# Caenorhabditis elegans Sperm Meiosis PDZ domain containing proteins (smz-2)

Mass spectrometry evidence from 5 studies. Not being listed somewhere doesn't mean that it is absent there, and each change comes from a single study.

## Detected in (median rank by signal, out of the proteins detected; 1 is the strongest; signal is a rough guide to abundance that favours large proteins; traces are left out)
whole animal: #1900 of 5500 (2 studies, 1100 to 2700)
whole body: #1900 of 5100 (3 studies, 1200 to 2700)

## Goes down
whole Caenorhabditis elegans worms | ufd-3 mutant vs wild type | 2x (n=3)